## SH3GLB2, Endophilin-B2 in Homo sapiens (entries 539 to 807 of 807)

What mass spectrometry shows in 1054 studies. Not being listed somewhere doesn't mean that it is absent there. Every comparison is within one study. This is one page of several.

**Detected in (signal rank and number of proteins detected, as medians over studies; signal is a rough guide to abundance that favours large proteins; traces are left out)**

blastocyst | #3000 of 5800 (1 study)
oral squamous cell carcinoma | #2600 of 4600 (1 study)
LUHMES cells | #2700 of 4700 (2 studies, 2500 to 2900)
cholangiocytes | #3400 of 7500 (1 study)
patient-derived glioblastoma cells | #2500 of 4100 (1 study)
AML cells | #3000 of 6000 (3 studies, 1600 to 4000)
VL-17A cells | #3100 of 6100 (1 study)
hippocampal graft (Homo sapiens with Mus musculus) | #3400 of 7600 (1 study)
myocardium | #3100 of 6000 (1 study)
coronary artery smooth muscle cells | #2400 of 3600 (2 studies)
RCC4 cells | #3200 of 6300 (1 study)
HCT-15 cells | #3000 of 5900 (2 studies, 2800 to 3300)
SiHa cells (Homo sapiens with Human papillomavirus type 16) | #2500 of 3900 (1 study)
AC16 cells | #3200 of 6500 (2 studies, 2800 to 3600)
mesenchymal stem cells | #3400 of 7200 (2 studies, 2700 to 4100)
pancreatic cancer cells | #3300 of 7000 (2 studies, 2600 to 4100)
HGEK-16 gingival keratinocytes (Homo sapiens with Aggregatibacter aphrophilus with Aggregatibacter actinomycetemcomitans) | #2300 of 3300 (1 study)
NCI-H23 cells | #3100 of 6100 (2 studies, 2400 to 3800)
LM2 cells | #3400 of 7400 (1 study)
liver | #2900 of 5400 (10 studies, middle half 2400 to 3300)
D283 Med cells | #3900 of 9600 (1 study)
MV4-11 cells | #3400 of 7000 (4 studies, 3000 to 4000)
skin fibroblasts | #2700 of 4400 (7 studies, 1700 to 3000)
pancreatic stellate cells | #2600 of 4200 (1 study)
KYSE-270 cells | #3700 of 8300 (1 study)
monocyte-derived mature dendritic cells | #2500 of 3800 (1 study)
H441 cells | #3500 of 7600 (3 studies, 1800 to 4100)
fibroblasts (Homo sapiens with human cytomegalovirus) | #3300 of 6600 (1 study)
AML blasts | #2900 of 5000 (1 study)
TIG-3 cells | #3300 of 6700 (1 study)
ERα-CALUX cells | #2800 of 4700 (1 study)
BT-20 cells | #3200 of 6000 (2 studies, 1700 to 4600)
peripheral blood AML blasts | #3100 of 5500 (1 study)
293T cells | #3600 of 7600 (1 study)
A549 cells (Homo sapiens with Human adenovirus C serotype 5) | #3100 of 5600 (1 study)
JJN-3 cells | #3800 of 8400 (1 study)
mesangial cells | #3400 of 6800 (1 study)
NB4 cells | #3200 of 6000 (1 study)
293T cells (Homo sapiens with Severe acute respiratory syndrome coronavirus 2) | #3600 of 7600 (1 study)
left ventricle | #3100 of 5600 (4 studies, 2200 to 4000)
N/TERT keratinocytes | #2900 of 4700 (1 study)
lentoid bodies | #3900 of 8700 (1 study)
Huh7 cells (Homo sapiens with Severe acute respiratory syndrome coronavirus 2) | #3200 of 5900 (2 studies, 1600 to 4800)
peripheral blood leukemia cells | #3100 of 5600 (3 studies, 3000 to 3900)
soleus muscle | #2900 of 4700 (2 studies, 2000 to 3700)
mature monocyte-derived dendritic cells (Homo sapiens with human herpesvirus 2) | #2600 of 3800 (1 study)
CaOV3 cells | #3000 of 5000 (1 study)
articular chondrocytes | #3600 of 7200 (1 study)
EOL-1 cells | #3200 of 5900 (1 study)
Panc-1 cells | #3400 of 6600 (5 studies, 2400 to 3600)
KM12L4a cells | #3200 of 5600 (1 study)
MEG-01 cells | #3600 of 7300 (2 studies, 2700 to 4600)
Ewing sarcoma xenograft tumors (Homo sapiens with Mus musculus) | #3200 of 5600 (1 study)
HAP1 cells | #3600 of 7100 (7 studies, 3000 to 5300)
143B cells | #2900 of 4500 (1 study)
KM12 cells | #2800 of 4300 (1 study)
lung microvascular endothelial cells | #2900 of 4600 (1 study)
pluripotent stem cells | #3300 of 5600 (1 study)
monocyte-derived mature dendritic cells (Homo sapiens with Human alphaherpesvirus 1) | #2700 of 3900 (1 study)
monocyte-derived mature dendritic cells (Homo sapiens with Human alphaherpesvirus 2) | #2700 of 3900 (1 study)
Huh7 cells | #3800 of 7600 (7 studies, 1400 to 4800)
HFF-1 cells (Homo sapiens with Human betaherpesvirus 5) | #3100 of 5100 (1 study)
HK-2 cells | #3000 of 4600 (2 studies, 2800 to 3100)
ES-2 cells | #3100 of 4800 (1 study)
granulosa cells | #3300 of 5700 (1 study)
liver metastasis | #3700 of 7000 (1 study)
fibroblasts (Homo sapiens with Human betaherpesvirus 5) | #3700 of 6900 (1 study)
MOLM-13 cells | #3900 of 7600 (2 studies, 3500 to 4200)
tumor pericytes | #3300 of 5600 (1 study)
SU.86.86 cells | #4000 of 7900 (1 study)
bile duct | #3000 of 4600 (1 study)
H4 cells | #3200 of 5100 (1 study)
SK-N-BE(2) cells (Homo sapiens with Human alphaherpesvirus 3) | #3400 of 5600 (1 study)
OCI-AML2 cells | #3500 of 6100 (1 study)
LS174T cells | #3100 of 4700 (2 studies, 2300 to 3900)
iPSC-derived endothelial cells | #3700 of 6700 (1 study)
HLE-B3 cells | #3100 of 4600 (1 study)
anterior lens capsule | #3400 of 5500 (1 study)
cervical squamous cell carcinoma cells | #3700 of 6300 (1 study)
stem cell-derived cerebral organoids | #3400 of 5600 (1 study)
HFFF-TERT fibroblasts (Homo sapiens with human cytomegalovirus) | #3500 of 5800 (1 study)
HepG2 cells | #4100 of 7700 (13 studies, middle half 3400 to 4900)
iPSC-derived midbrain progenitor cells | #3800 of 6700 (1 study)
bladder cancer cell lines | #3300 of 4900 (1 study)
SIG-M5 cells | #3600 of 5800 (1 study)
A673 cells | #3600 of 5900 (2 studies, 3000 to 4300)
HL-60 cells | #3600 of 5700 (3 studies, 2700 to 3800)
HEK293T cells (Homo sapiens with Severe acute respiratory syndrome coronavirus 2) | #3500 of 5200 (1 study)
ME-1 cells | #3600 of 5800 (1 study)
valve interstitial cells | #4200 of 7600 (1 study)
Ewing sarcoma cells | #4100 of 7300 (1 study)
GP2d cells | #4000 of 6700 (1 study)
PL-21 cells | #3700 of 5700 (1 study)
SCaBER cells | #3600 of 5400 (1 study)
THP-1 cells (Homo sapiens with Semliki Forest virus) | #3500 of 4900 (1 study)
OV231 cells | #4200 of 7200 (1 study)
colon cancer cells | #4000 of 6100 (1 study)
PLB-985 cells | #3900 of 5900 (1 study)
proximal tubular epithelial cells | #4100 of 6400 (1 study)
MelJuSo cells | #4300 of 6700 (1 study)
PEO1 cells | #4300 of 6300 (1 study)
metastatic pancreatic ductal adenocarcinoma tumor | #4700 of 7000 (1 study)

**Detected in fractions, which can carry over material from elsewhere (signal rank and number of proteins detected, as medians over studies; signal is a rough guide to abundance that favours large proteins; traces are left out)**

P493-6 cells, membranes | #270 of 2700 (1 study)
angular gyrus, sarkosyl-insoluble fraction | #620 of 7500 (1 study)
cerebral cortex, synaptoneurosomes | #550 of 5400 (1 study)
cerebral cortex, synaptosomes | #230 of 840 (1 study)
MDA-MB-231 cells, membranes | #610 of 4300 (1 study)
HEK293T cells, gel filtration complex fractions | #370 of 1500 (1 study)
angular gyrus, Sarkosyl-soluble fraction | #630 of 4000 (1 study)
seminal plasma, extracellular vesicles | #530 of 2200 (1 study)
NCI-H358 cells in decellularized lung scaffold, extracellular matrix extract (Homo sapiens with Rattus norvegicus) | #660 of 3000 (1 study)
brain white matter, myelin | #920 of 4600 (1 study)
hippocampus, RIPA buffer extract | #880 of 4200 (1 study)
spinal cord, synaptoneurosomes | #1000 of 5500 (1 study)
white matter, extracellular vesicles | #830 of 3500 (1 study)
cerebral cortex, microvessels | #1200 of 6100 (1 study)
Jurkat cells, extracellular vesicles | #1000 of 4600 (1 study)
IMR-90 cells, soluble fraction | #1300 of 7100 (1 study)
fibroblasts, cytosol | #1300 of 6100 (1 study)
MDA-MB-231 cells, cytosol | #1200 of 4200 (1 study)
fibroblasts, cytosol (Homo sapiens with Murine respirovirus) | #1400 of 5900 (1 study)
HEK293 cells, soluble fraction | #1300 of 4300 (1 study)
MDA-MB-231 cells, nucleus | #1400 of 4600 (1 study)
LS1034 cells, culture medium | #1500 of 5700 (1 study)
HEK293F cells, cytoplasm | #1600 of 5700 (1 study)
fibroblasts, organelles (Homo sapiens with Murine respirovirus) | #2000 of 6700 (1 study)
fibroblasts, organelles | #2000 of 6700 (1 study)

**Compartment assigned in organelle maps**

cytosol | U2OS cells, NCI-H1975 cells, NCI-H2009 cells, NCI-H727 cells, HEK293 cells, SGBS preadipocytes, iNeurons, HaCaT cells

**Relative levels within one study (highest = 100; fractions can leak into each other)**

haematopoietic and lymphoid cancer cell lines 100, large intestine cancer cell lines 63, breast cancer cell lines 63, stomach cancer cell lines 63, down to biliary tract cancer cell lines 23
MCF7 cells 100, HCC70 cells 42, HCC1937 cells 37, SK-BR-3 cells 36, down to HCC1569 cells 24
MCF7 cells 100, T47D cells 82, SUM149PT cells 64, HCC1419 cells 62, down to MDA-MB-157 cells 43
SUM185PE cells 100, HCC1937 cells 48, MDA-MB-231 cells 32, MDA-MB-468 cells 32, down to HCC2157 cells 27
cortical neurons 100, neural progenitor cells 53, induced pluripotent stem cells 26
RKO cells 100, HT-29 cells 86, induced pluripotent stem cells 47
RS4;11 cells 100, SD-1 cells 75, SET-2 cells 74, KG-1a cells 67, down to Mono-Mac-6 cells 15
SH-4 cells 100, G-361 cells 93, A375 cells 92, RPMI-7951 cells 78, down to SK-MEL-3 cells 35
COG-LL-355h cells 100, REH cells 48, COG-LL-394h cells 47, RPMI-8402 cells 44, down to BE-13 cells 15
COR-L24 cells 100, TT cells 26, KYSE-270 cells 13, SU.86.86 cells 11
CAL-33 cells 100, Jurkat cells 66, HEK293T cells 59, SK-N-AS cells 40
RPE1 cells 100, HCT116 cells 57, U2OS cells 48, HEK293T cells 38
SNU-387 cells 100, PH5CH hepatocytes 64, HuH-6 cells 63, HLF cells 57, down to Hep3B cells 31
MCF7 cells 100, K562 cells 48, Jurkat cells 44, SK-MEL-147 cells 30, down to NCI-H2030 cells 19
U266 cells extracellular vesicles 100, MM.1S cells extracellular vesicles 62, H929 cells extracellular vesicles 15
Panc 10.05 cells 100, AsPC-1 cells 59, HPAC cells 44, PANC-1 cells 31, down to SW1990 cells 22
GAMG cells 100, LNCaP cells 86, RKO cells 79, HEK293 cells 67, down to HepG2 cells 8
SNU-387 cells 100, PH5CH cells 64, Huh-6 cells 64, HLF cells 58, down to Hep3B cells 31
SK-OV-3 cells 100, NIH:OVCAR-3 cells 48, KURAMOCHI cells 45, OVSAHO cells 42, down to ES-2 cells 24
fractions of neural stem cells: cytosol 100, whole 78, nucleus 29
K562 cells 100, NOMO-1 cells 28, MOLM-16 cells 26

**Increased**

doxycycline-induced EWSR1-FLI1 knockdown vs untreated [human A673 Ewing sarcoma cells with doxycycline-inducible EWSR1-FLI1 shRNA]: 1.7× (n=3)
BT-549 triple-negative breast cancer cells vs non-tumorigenic MCF-10A cells [human BT-549 breast cancer cells vs human MCF-10A breast epithelial cells]: 4.1× (n=9)
SARS-CoV-2 infection (24 h) vs mock [human Calu-3 cells]: 1.4× (n=3)
day 43 vs day 0 of differentiation [human cerebral organoids derived from stem cells]: 1.4× (n=4)
day 70 vs day 0 of differentiation [human cerebral organoids derived from stem cells]: 1.5× (n=4)
day 120 vs day 0 of differentiation [human cerebral organoids derived from stem cells]: 1.5× (n=4)
cortical organoids (IDMA medium) vs undifferentiated iPSCs [10-week cortical organoids differentiated from human induced pluripotent stem cells vs human induced pluripotent stem cells (UCLiOO017-A-1 line)]: 4.1× (n=3)
cortical organoids (BrainPhys medium) vs undifferentiated iPSCs [10-week cortical organoids differentiated from human induced pluripotent stem cells vs human induced pluripotent stem cells (UCLiOO017-A-1 line)]: 2.5× (n=3)
embryoid body differentiation vs undifferentiated stem cells [embryoid bodies differentiated from human HS980 embryonic stem cells vs human HS980 embryonic stem cells]: 1.4× (n=3)
GTPBP8 knockout vs wild type [mitochondria isolated from human HEK293 cells]: 2.3× (n=3)
DMAC1 knockout vs wild type [human HEK293T cells]: 1.5× (n=3)
MLN4924 vs DMSO in complete medium [human HEK293T cells]: 1.6× (n=4)
day 11 vs day 7 of culture [human hematopoietic stem cells cultured ex vivo]: 2.3× (n=4)
day 7 vs day 0 of differentiation [human imBMEP-A immortalized bone marrow erythroid progenitor cells]: 2.2× (n=8)
day 2 vs day 0 of neuronal differentiation [H9 human embryonic stem cells differentiating into induced neurons by NGN2 induction]: 1.6× (n=2)
day 4 vs day 0 of neuronal differentiation [H9 human embryonic stem cells differentiating into induced neurons by NGN2 induction]: 1.5× (n=2)
day 6 vs day 0 of neuronal differentiation [H9 human embryonic stem cells differentiating into induced neurons by NGN2 induction]: 1.6× (n=2)
day 8 vs day 0 of neuronal differentiation [H9 human embryonic stem cells differentiating into induced neurons by NGN2 induction]: 1.7× (n=2); this study has 2 more such comparisons
9 days of differentiation vs undifferentiated iPSCs [human iPSC-derived NGN2-induced glial-free excitatory neurons (igNeurons) differentiated from iPSCs]: 3× (n=3)
day 40 neurons vs undifferentiated iPSCs [human iPSC-derived NGN2-induced glial-free excitatory neurons (igNeurons) differentiated from iPSCs]: 5.8× (n=3)
day 7 of neuronal induction vs undifferentiated iPSCs [human iPSC-derived cells carrying doxycycline-inducible NGN2, cultured feeder-free]: 4.2× (n=3)
day 14 of neuronal induction vs undifferentiated iPSCs [human iPSC-derived cells carrying doxycycline-inducible NGN2, cultured feeder-free]: 3.3× (n=3)
day 60 vs day 5 of maturation, cTnC D65A mutant [human iPSC-derived cardiomyocytes]: 2.2× (n=3)
day 17 of differentiation vs day 0 [human induced pluripotent stem cells differentiated into keratinocytes in culture]: 4.6× (n=5)
day 10 of neuronal differentiation vs undifferentiated iPSCs [human KOLF2.1J iPSCs differentiated into neurons in culture]: 1.6× (n=5)
day 14 of neuronal differentiation vs undifferentiated iPSCs [human KOLF2.1J iPSCs differentiated into neurons in culture]: 1.7× (n=5)
day 21 of neuronal differentiation vs undifferentiated iPSCs [human KOLF2.1J iPSCs differentiated into neurons in culture]: 1.9× (n=5)
day 28 of neuronal differentiation vs undifferentiated iPSCs [human KOLF2.1J iPSCs differentiated into neurons in culture]: 1.8× (n=5)
day 5 vs day 3 of doxycycline-induced NGN3 differentiation [human NGN3-inducible iPSC-derived neurons (NGN3m line) differentiated in culture]: 1.6× (n=3)
hepatocellular carcinoma tumor vs adjacent non-tumor tissue [liver tissue from patients with hepatocellular carcinoma]: 1.5× (n=124)
lymphocyte-rich hepatocellular carcinoma vs adjacent normal tissue [formalin-fixed paraffin-embedded liver tissue from patients with hepatocellular carcinoma]: 1.7× (n=13)
LNCaP prostate cancer cells vs benign RWPE-1 cells, both in MEM [human LNCaP prostate cancer cells vs human RWPE-1 benign prostate epithelial cells]: 1.6× (n=3)
day 15 of differentiation vs day 0, wild type [human LUHMES cells differentiated towards neurons in culture]: 3.9× (n=3)
MDA-MB-231 triple-negative breast cancer cells vs non-tumorigenic MCF-10A cells [human MDA-MB-231 breast cancer cells vs human MCF-10A breast epithelial cells]: 10× (n=9)
day 59 duct-like organoids vs day 13 pancreatic progenitors [pancreatic cells differentiated in vitro from human embryonic stem cell line HUES8]: 1.4× (n=3)
day 3 vs day 0 of neuronal induction, 2D culture [human ReNcell neural stem cells differentiated into neurons]: 1.4× (n=2)
day 8 vs day 0 of neuronal induction, 2D culture [human ReNcell neural stem cells differentiated into neurons]: 1.8× (n=2)
day 18 vs day 0 of neuronal induction, 2D culture [human ReNcell neural stem cells differentiated into neurons]: 1.7× (n=2)
differentiated vs undifferentiated, wild type [human SH-SY5Y neuroblastoma cells]: 2× (n=3)

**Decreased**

22Rv1 prostate cancer cells vs benign RWPE-1 cells, both in MEM [human 22Rv1 prostate cancer cells vs human RWPE-1 benign prostate epithelial cells]: 2.2× (n=3)
PTGES3 CRISPRi knockdown vs control sgRNA [human 22Rv1 prostate cancer cells expressing CRISPRi]: 2.1× (n=3)
Alzheimer's disease vs age-matched controls [angular gyrus of human brain, sarkosyl-insoluble fraction]: 1.8× (n=44)
osteogenic induction for 14 days vs growth medium (day 0), mock control cells [human ASC/TERT1 adipose-derived mesenchymal stem cells carrying an empty vector]: 1.6× (n=3)
EBV infection (2 days) vs uninfected [primary B cells isolated from human peripheral blood and cultured]: 1.6× (n=3)
EBV infection (4 days) vs uninfected [primary B cells isolated from human peripheral blood and cultured]: 1.9× (n=3)
EBV infection (7 days) vs uninfected [primary B cells isolated from human peripheral blood and cultured]: 1.7× (n=3)
EBV infection (14 days) vs uninfected [primary B cells isolated from human peripheral blood and cultured]: 1.7× (n=3)
EBV infection (28 days) vs uninfected [primary B cells isolated from human peripheral blood and cultured]: 1.7× (n=3)
7 days storage vs immediate processing, citrate tube [large extracellular vesicles isolated from blood plasma of healthy adults]: 4.2× (n=3)
adipogenic differentiation (14 days) vs undifferentiated [human bone marrow-derived mesenchymal stromal cells expanded in culture]: quantified only in MSC (n=5)
bone marrow (immature) reticulocytes vs circulating reticulocytes [human bone marrow reticulocytes vs human circulating reticulocytes isolated from peripheral blood]: 1.7× (n=4)
development group (neonates and infants) vs children and adults [brain microvessels isolated from post-mortem human cortex]: 1.8× (n=10)
96 h after BCR stimulation vs before stimulation [primary chronic lymphocytic leukemia B cells from peripheral blood of patients, cultured ex vivo]: 1.6× (n=6)
colorectal adenocarcinoma vs matched benign colonic mucosa [colorectal adenocarcinoma tissue of colorectal cancer patients vs colonic mucosa of colorectal cancer patients]: 1.6× (n=15)
120 days of differentiation vs undifferentiated stem cells [human neocortex-derived neuroepithelial stem cell cultures]: 2.7× (n=2)
active eosinophilic esophagitis vs controls without active disease [esophageal biopsies from people]: 1.7× (n=15)
invasive carcinoma vs FOXJ1-negative epithelium [laser-microdissected epithelial cells from human fallopian tube lesions and high-grade serous carcinoma]: 1.9× (n=6)
cerebral amyloid angiopathy vs non-demented controls (Braak 0-3) [frontal cortex tissue homogenates from human donors]: 1.8× (n=5)
chronic heat stress 39 °C for 1 day vs 37 °C, wild type [human HEK293T cells]: 1.9× (n=3)
miR-940 overexpression vs control pre-miR transfection [human HT-1080 fibrosarcoma cells]: 3.8× (n=4)
aneurysm tissue without thrombus vs control aorta [infrarenal abdominal aorta tissue from human adults]: 4.6× (n=5)
lesional vs non-lesional skin of psoriasis patients [laser-microdissected inner epidermis (excluding stratum corneum) of human skin biopsies]: 2.1× (n=8)
lesional psoriasis skin vs healthy control skin [laser-microdissected inner epidermis (excluding stratum corneum) of human skin biopsies]: 2× (n=8)
passage 0 vs day 17 of differentiation [human induced pluripotent stem cells differentiated into keratinocytes in culture]: 2.6× (n=5)
day 4 of differentiation vs day 0 iPSCs [human Ff-I01 iPSCs differentiated into hepatocyte-like cells in 2D culture]: 1.4× (n=2)
day 7 of differentiation vs day 0 iPSCs [human Ff-I01 iPSCs differentiated into hepatocyte-like cells in 2D culture]: 2.1× (n=3)
day 9 of differentiation vs day 0 iPSCs [human Ff-I01 iPSCs differentiated into hepatocyte-like cells in 2D culture]: 1.9× (n=3)
day 11 of differentiation vs day 0 iPSCs [human Ff-I01 iPSCs differentiated into hepatocyte-like cells in 2D culture]: 2.5× (n=3); this study has 3 more such comparisons
apalutamide-resistant vs parental [human LNCaP prostate cancer cells grown as 3D organoids in matrix]: 1.8× (n=4)
classical Hodgkin lymphoma cells vs germinal centre B cells [laser-microdissected cells from FFPE lymph node tissue of a patient with composite lymphoma]: 4.7× (n=4, technical repeats)
classical Hodgkin lymphoma cells vs small lymphocytic lymphoma cells [laser-microdissected cells from FFPE lymph node tissue of a patient with composite lymphoma]: 3.5× (n=4, technical repeats)
doxycycline-induced expanded PABPN1 (Ala16) vs vehicle [cytosolic fraction of human MB135 myoblasts with inducible PABPN1 Ala16]: 1.7× (n=3)
co-culture with neural progenitor cells vs spheroids alone [human MCF-7 breast cancer cells FACS-sorted from 3D spheroids]: 1.5× (n=4)
palbociclib (7 days) vs DMSO [serum-free culture medium of human MDA-MB-231 breast cancer cells]: 1.4× (n=3)
5 uM brequinar (24 h) vs DMSO [human PaTu-8902 pancreatic cancer cells]: 1.4× (n=3)
500 nM brequinar (7 days) vs DMSO [human PaTu-8902 pancreatic cancer cells]: 1.4× (n=3)
5 uM brequinar (7 days) vs DMSO [human PaTu-8902 pancreatic cancer cells]: 1.9× (n=3)
PC3 prostate cancer cells vs benign RWPE-1 cells, both in MEM [human PC3 prostate cancer cells vs human RWPE-1 benign prostate epithelial cells]: 1.8× (n=3)
signet ring carcinoma cells vs non-cancerous epithelial cells [laser-microdissected cells from formalin-fixed prostate tissue of a patient with signet ring cell carcinoma]: 1.7× (n=3)
blood frozen at -80 °C for 21 days vs fresh, extruded vesicles [erythrocyte membrane vesicles extruded from ghosts of human donor erythrocytes]: 3.3× (n=3)
KSFM vs MEM culture medium in RWPE-1 cells [human RWPE-1 benign prostate epithelial cells]: 1.6× (n=3)
chronic vs acute stimulation at day 6 [in vitro stimulated primary human T cells]: 1.7× (n=3)
chronic vs acute stimulation at day 8 [in vitro stimulated primary human T cells]: 2.2× (n=3)
semantic dementia vs non-demented controls [laser-microdissected grey matter of temporal cortex from human post-mortem brain]: 1.6× (n=22)
Semliki Forest virus infection vs mock [human THP-1 cells]: 2.1× (n=4)

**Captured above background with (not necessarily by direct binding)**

NDUFAF8-HA pull-down vs mock pull-down [anti-HA pull-downs from human cultured cells]: quantified only in NDUFAF8-HA (n=4)
BirA*-GR pull-down vs BirA* alone, both vehicle-treated [BioID streptavidin pull-downs of BirA*-GR from human Flp-In T-REx 293 cells vs streptavidin pull-downs of BirA* control from human Flp-In T-REx 293 cells]: 92× (n=2)
RPAP3 BioID vs EGFP BioID, with FBS [streptavidin pull-downs of BioID-labelled proteins from human Flp-In T-REx 293 cells]: 5.2× (n=3)
RPAP3 BioID vs EGFP BioID, starvation [streptavidin pull-downs of BioID-labelled proteins from human Flp-In T-REx 293 cells]: 6.2× (n=3)
anti-Protrudin immunoprecipitation vs no-antibody control [immunoprecipitates from DSP-crosslinked human HCT116 cells]: quantified only in Protrudin IP (n=3)
PLPBP co-immunoprecipitation vs control IgG [co-immunoprecipitations from human HEK293 cells]: quantified only in PLPBP IP (n=4)
BirA*-FLAG-HDLBP induced (doxycycline) vs uninduced, both with biotin [streptavidin pull-downs of biotinylated proteins from human HEK293 Flp-In T-REx cells carrying BirA*-FLAG-HDLBP]: quantified only in HDLBP BioID (n=2)
TurboID-RNF10 (24 h) pull-down vs TurboID-eGFP (6 h induction) pull-down [streptavidin pull-downs of biotinylated proteins from human HEK293 Flp-In cells expressing TurboID-RNF10 vs streptavidin pull-downs of biotinylated proteins from human HEK293 Flp-In cells expressing TurboID-eGFP]: 3.5× (n=3)
anti-SSBP1 antibody vs control IgG [antibody-guided proximity-labeling pull-downs from human HEK293T cells]: quantified only in SSBP1 antibody (n=3)
anti-TOMM20 antibody vs control IgG [antibody-guided proximity-labeling pull-downs from human HEK293T cells]: 7.4× (n=3)
PSMA4-BirA* pull-down vs BirA* alone [streptavidin pull-downs from human HEK293T (Flp-In T-REx 293) cells with tetracycline-induced expression of the biotin ligase BirA*, grown with biotin]: 5.8× (n=4)
PSMC2-BirA* pull-down vs BirA* alone [streptavidin pull-downs from human HEK293T (Flp-In T-REx 293) cells with tetracycline-induced expression of the biotin ligase BirA*, grown with biotin]: 4.4× (n=4)
APEX2-HspB2 with equimolar HspB3 vs APEX2-NLS control [streptavidin pull-downs of biotinylated proteins from human HEK293T cells]: 5.4× (n=2)
wild-type ZFP36L1-APEX2 pull-down vs GFP-APEX2 control [streptavidin pull-downs of APEX2-labelled proteins from human HEK293T cells expressing APEX2 fusion constructs]: 2.3× (n=3)
UltraID-MALT1 wild type vs UltraID-P2A-MALT1 control [streptavidin pull-downs of biotin-labelled proteins from MALT1-knockout Jurkat cells reconstituted with UltraID constructs]: 10× (n=3)
anti-Migfilin pull-down vs control IgG pull-down [anti-Migfilin or control IgG immunoprecipitates from human KP4 pancreatic cancer cells]: quantified only in Migfilin IP (n=3)
Flag-UBL3 pull-down vs Flag empty vector [anti-FLAG pull-downs from human MDA-MB-231 cells]: quantified only in Flag-UBL3 (n=3)
Flag-UBL3 pull-down vs Flag-UBL3 C113/114A mutant pull-down [anti-FLAG pull-downs from human MDA-MB-231 cells]: quantified only in Flag-UBL3 (n=3)

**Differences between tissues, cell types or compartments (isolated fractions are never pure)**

primary adipocytes vs stromal vascular fraction [Homo sapiens]: 1.6× lower (n=7)
density fraction 4 (endo-lysosomal-enriched EVs) vs fraction 1 (plasma membrane-enriched EVs) [extracellular vesicles isolated by density gradient from postmortem brain tissue of individuals with Alzheimer's disease]: 2.1× higher (n=8)
isolated cerebral vessels vs bulk cortical tissue [cortical brain tissue of healthy adult humans]: 2.4× lower (n=4)
nuclear fraction vs cytoplasmic fraction [Homo sapiens HEK293F cells]: 3.9× lower (n=4)
microsomes vs cell lysate [human HEK293T cells expressing cleavable epitope-tagged SEC61b]: 1.6× lower (n=3)
HepG2 cells vs PH5CH hepatocytes [Homo sapiens]: 2× lower (n=3)
HT-29 cells vs iPSCs [Homo sapiens]: 1.8× higher (n=3)
HUVECs vs iPSCs [Homo sapiens]: 3.2× higher (n=3)
neurites vs somata, wild-type ZNF804A [Homo sapiens iPSC-derived cortical neurons]: 1.9× higher (n=5)
KURAMOCHI vs CAOV3 cells [Homo sapiens]: 1.6× higher (n=6)
MCF-7 vs HEK293 cells [Homo sapiens]: 7.8× higher (n=3)
nucleus vs whole cell input [human neural stem cells]: 2.7× lower (n=4)
nucleus vs cytosol [human neural stem cells]: 3.5× lower (n=4)
RKO cells vs iPSCs [Homo sapiens]: 2.1× higher (n=3)

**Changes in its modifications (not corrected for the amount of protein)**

S205 phosphorylation (Q9NR46): CRP-XL (10 µg/ml, 5 min) vs resting [washed blood platelets from healthy adult volunteers]: 2.2× higher (n=5)
S395 phosphorylation (Q9NR46): 10% serum (10 min) vs untreated [human DLD-1 cells]: 24× lower (n=4)
Y77 tyrosine phosphorylation (Q9NR46): 3-IB-PP1 (120 min) vs DMSO [human TMD8 B-cell lymphoma cells expressing analog-sensitive CSK-T266G]: 1.6× lower (n=2)